**Rattus norvegicus Esd S-formylglutathione hydrolase**

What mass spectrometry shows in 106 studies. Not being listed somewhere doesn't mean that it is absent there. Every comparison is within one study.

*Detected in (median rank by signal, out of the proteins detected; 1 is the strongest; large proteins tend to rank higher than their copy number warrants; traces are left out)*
thymus [no. 260 of 3800 (1 study)]
primary hepatocytes [no. 210 of 2200 (1 study)]
urine [no. 210 of 1900 (1 study)]
right atrium [no. 380 of 5700 (1 study)]
cerebellar white matter [no. 370 of 4900 (1 study)]
left atrium [no. 460 of 5600 (1 study)]
left ventricle [no. 460 of 5400 (1 study)]
trigeminal ganglion [no. 460 of 4800 (1 study)]
frontal cortex [no. 510 of 5800 (2 studies, 380 to 640)]
liver [no. 370 of 3000 (14 studies, middle half 300 to 500)]
ovary [no. 330 of 2400 (1 study)]
cerebellum molecular layer [no. 490 of 5100 (1 study)]
right ventricle [no. 400 of 3200 (2 studies, 380 to 420)]
muscle [no. 280 of 1400 (1 study)]
submandibular gland [no. 520 of 4700 (1 study)]
kidney [no. 510 of 4000 (6 studies, 290 to 1200)]
cerebral cortex [no. 580 of 3900 (1 study)]
medial amygdala [no. 630 of 4500 (1 study)]
blood [no. 370 of 1400 (1 study)]
plantaris muscle [no. 340 of 1100 (1 study)]
spleen [no. 530 of 2600 (1 study)]
spinal cord [no. 780 of 5500 (4 studies, 460 to 1200)]
heart [no. 490 of 2100 (13 studies, middle half 380 to 870)]
skeletal muscle [no. 540 of 2600 (2 studies, 350 to 740)]
colon [no. 460 of 1800 (1 study)]
gastrocnemius muscle [no. 220 of 400 (1 study)]
kidney tubules [no. 850 of 5900 (1 study)]
heart ventricle [no. 510 of 2100 (1 study)]
cortical neurons [no. 640 of 3300 (2 studies, 300 to 970)]
cochlea [no. 500 of 2000 (1 study)]
heart left ventricle [no. 670 of 3300 (4 studies, 330 to 730)]
medial prefrontal cortex [no. 790 of 4500 (1 study)]
brain [no. 670 of 3200 (9 studies, middle half 600 to 810)]
hippocampus [no. 750 of 4000 (9 studies, middle half 710 to 1400)]
spinal dorsal horn [no. 540 of 1700 (1 study)]
PC12 cells [no. 840 of 3600 (3 studies, 470 to 960)]
cultured neuronal cells [no. 1100 of 6300 (1 study)]
bone marrow mesenchymal stromal cells [no. 1200 of 7300 (1 study)]
glomerulus [no. 1100 of 6200 (1 study)]
neurointermediate lobe of pituitary [no. 1200 of 7400 (2 studies, 920 to 1600)]
primitive heart tube [no. 1200 of 7100 (1 study)]
neocortex [no. 840 of 3300 (1 study)]
retina [no. 340 of 520 (2 studies, 220 to 460)]
lung [no. 1100 of 5100 (3 studies, 640 to 2000)]
heart primordium [no. 1300 of 7200 (1 study)]
NR8383 cells [no. 1200 of 6000 (1 study)]
cardiomyocytes [no. 940 of 3500 (4 studies, 310 to 1500)]
INS-1E cells [no. 1700 of 10000 (1 study)]
cardiac fibroblasts [no. 930 of 2800 (1 study)]
astrocytes [no. 830 of 2200 (2 studies, 500 to 1200)]
RCS cells [no. 1100 of 3400 (1 study)]
testis [no. 1100 of 3000 (4 studies, 860 to 1400)]
R28 cells [no. 1300 of 4200 (1 study)]
cardiomyocyte-neuron co-culture [no. 1100 of 2500 (1 study)]
C6 cells [no. 720 of 1100 (2 studies, 530 to 900)]
prostate [no. 1400 of 3900 (1 study)]
lateral septum [no. 1500 of 3800 (1 study)]
visual cortex [no. 1100 of 1900 (1 study)]
atrial cardiomyocytes [no. 1700 of 4400 (1 study)]
nucleus accumbens [no. 2000 of 5900 (2 studies, 1200 to 2900)]
INS-1 cells [no. 1900 of 5000 (1 study)]
INS-1 832/13 cells [no. 2200 of 3200 (1 study)]
Sertoli cells [no. 3100 of 4400 (1 study)]

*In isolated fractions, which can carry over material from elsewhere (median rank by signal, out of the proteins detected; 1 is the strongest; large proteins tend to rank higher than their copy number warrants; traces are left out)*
juxtamedullary renal cortex, depleted of abundant proteins [no. 160 of 1500 (1 study)]
outer renal cortex, depleted of abundant proteins [no. 200 of 1500 (1 study)]
INS-1E cells, cytoplasm [no. 780 of 6800 (1 study)]
frontal cortex, synaptosomes [no. 820 of 6700 (1 study)]
liver, microsomes [no. 860 of 5400 (1 study)]

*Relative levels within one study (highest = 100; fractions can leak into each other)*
liver 100, kidney 78, heart 60, skeletal muscle 53, down to testis 15
kidney 100, skeletal muscle 50, lung 30, testis 23
liver 100, kidney 80, brain 48, testis 28
fractions of INS-1E cells: cytoplasm 100, whole 27, nucleus 1, membranes 1

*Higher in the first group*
membrane-enriched fraction of rat L6 myoblast cell line differentiated into myotubes; 3 days of differentiation vs undifferentiated myoblasts: 1.4× (n=3)
membrane-enriched fraction of rat L6 myoblast cell line differentiated into myotubes; 7-day myotubes vs undifferentiated myoblasts: 1.8× (n=3)

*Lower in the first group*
colonic epithelial cells isolated from male Wistar Munich rats; bile acid diet (1% w/w, 10 days) vs control diet: 1.4× (n=5)
neonatal rat ventricular myocytes in culture; Tbx18 transduction vs GFP transduction: 1.6× (n=5)
rat PC12 cells (total cell lysate); ATG5 knockout vs wild type: 1.6× (n=3)

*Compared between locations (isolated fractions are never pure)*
Rattus norvegicus; brain vs liver: 2.1× lower (n=3)
Rattus norvegicus; cardiac fibroblasts vs cardiomyocytes: 1.6× lower (n=3)
Rattus norvegicus INS-1E cells; cytoplasm vs total lysate: 2.7× higher (n=3)
Rattus norvegicus INS-1E cells; membrane fraction vs total lysate: 29× lower (n=3)
Rattus norvegicus INS-1E cells; nucleus vs total lysate: 27× lower (n=3)
Rattus norvegicus; kidney vs lung: 4× higher (n=8, technical repeats)
Rattus norvegicus; liver vs brain: 3.3× higher (n=8, technical repeats)
Rattus norvegicus; lung vs kidney: 3.6× lower (n=4)
Rattus norvegicus; leg muscle vs kidney: 1.8× lower (n=4)
Rattus norvegicus; testis vs liver, both fresh frozen: 4.5× lower (n=4)
Rattus norvegicus; testis vs kidney: 4.2× lower (n=4)
Rattus norvegicus; testis vs liver: 3.6× lower (n=3)